== GNA14 (G protein subunit alpha 14), Macaca fascicularis ==

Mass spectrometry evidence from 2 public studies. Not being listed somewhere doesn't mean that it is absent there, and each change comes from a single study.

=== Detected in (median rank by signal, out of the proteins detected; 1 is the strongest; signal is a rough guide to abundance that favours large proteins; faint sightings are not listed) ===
spinal cord — rank 1300 of 5200 (1 study)
cerebral cortex — rank 1700 of 5300 (1 study)

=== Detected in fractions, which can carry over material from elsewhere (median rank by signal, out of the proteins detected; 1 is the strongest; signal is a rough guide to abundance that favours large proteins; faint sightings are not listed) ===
cerebral cortex, synaptosomes — rank 440 of 7900 (1 study)